Title: Translation inhibitor endoribonuclease (RHTO_07719), Rhodotorula toruloides

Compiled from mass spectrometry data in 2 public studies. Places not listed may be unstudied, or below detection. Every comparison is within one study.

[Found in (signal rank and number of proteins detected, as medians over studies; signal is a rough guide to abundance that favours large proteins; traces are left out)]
cultured cells [no. 380 of 3000 (2 studies, 300 to 460)]

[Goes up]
Rhodotorula toruloides cells grown on xylose in batch bioreactors; 120 h stationary phase vs 48 h exponential phase: 1.6-fold (n=3)
Rhodotorula toruloides cells grown on xylose in batch bioreactors; 168 h late stationary phase vs 48 h exponential phase: 1.6-fold (n=3)